Chlorocebus sabaeus Kinesin family member 20B (KIF20B) [A0A0D9R315]

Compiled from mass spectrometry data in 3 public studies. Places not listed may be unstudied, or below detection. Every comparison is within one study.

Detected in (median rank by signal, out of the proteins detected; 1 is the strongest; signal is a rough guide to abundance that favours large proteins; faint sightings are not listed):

* Vero E6 cells (Chlorocebus sabaeus with Severe acute respiratory syndrome coronavirus 2); no. 2600 of 5200 (2 studies, 2500 to 2800)
* COS-7 cells; no. 3800 of 7900 (1 study)

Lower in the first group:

* Vero E6 African green monkey kidney cells; SARS-CoV-2 infection (24 h) vs mock: 1.6-fold (n=3)